== Equus caballus SLC2A4 solute carrier family 2 (facilitated glucose transporter), member 4 [ENSECAP00000006413] ==

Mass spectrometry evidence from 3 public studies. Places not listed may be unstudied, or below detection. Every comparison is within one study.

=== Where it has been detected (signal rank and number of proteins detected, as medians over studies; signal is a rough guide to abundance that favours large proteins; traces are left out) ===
* right atrium — rank 1800 of 3900 (2 studies, 1600 to 2000)
* right ventricle — rank 2100 of 4600 (1 study)
* left ventricle — rank 2100 of 4500 (1 study)
* left atrium — rank 1700 of 3100 (3 studies, 800 to 2500)